# Drosophila melanogaster Ubiquilin-like protein (Ubqn) [Q9VWD9]

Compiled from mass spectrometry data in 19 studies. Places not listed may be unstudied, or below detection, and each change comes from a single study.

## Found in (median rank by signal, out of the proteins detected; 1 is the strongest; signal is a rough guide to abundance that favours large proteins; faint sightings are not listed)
  testis	#150 of 5700 (1 study)
  S2R+ cells	#410 of 4200 (1 study)
  S2 cells (Drosophila melanogaster with Cricket paralysis virus)	#280 of 1400 (1 study)
  S2 cells	#310 of 1400 (1 study)
  midgut	#850 of 2400 (1 study)
  whole body	#1200 of 3100 (3 studies, 990 to 1200)
  male accessory gland	#850 of 1500 (1 study)
  head	#1600 of 5300 (3 studies, 1300 to 2000)
  larva	#1700 of 5100 (2 studies, 1600 to 1700)
  flight muscle	#1100 of 2200 (1 study)
  female reproductive tract	#1100 of 1700 (1 study)
  prepupa	#2300 of 6900 (1 study)

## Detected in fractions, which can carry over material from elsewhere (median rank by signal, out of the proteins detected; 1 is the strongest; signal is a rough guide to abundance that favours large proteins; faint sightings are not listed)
  L2-4 cells, cytoplasm	#450 of 3300 (1 study)
  Kc167 cells, nucleus	#560 of 3600 (1 study)
  L2-4 cells, chromatin	#640 of 3400 (1 study)
  L2-4 cells, membranes	#730 of 3900 (1 study)
  embryo, nucleus	#760 of 3600 (1 study)
  L2-4 cells, soluble nuclear extract	#840 of 3800 (1 study)

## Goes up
  salm knockdown vs wild type, in indirect flight muscles of adult Drosophila melanogaster: 2.3x (n=2)

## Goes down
  P. entomophila infection (6 h) vs uninfected, in dissected guts of adult male Drosophila melanogaster: 1.7x (n=5)
  P. entomophila infection (16 h) vs uninfected, in dissected guts of adult female Drosophila melanogaster: 2.1x (n=5)

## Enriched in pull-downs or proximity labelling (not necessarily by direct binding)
  hangover-FLAG anti-FLAG IP vs untagged control anti-FLAG IP, in nuclear extracts of Drosophila S2 cells: 6.7x (n=3)

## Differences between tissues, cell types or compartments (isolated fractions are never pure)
  jump muscle vs flight muscle, in Drosophila melanogaster: 1.5x higher (n=2)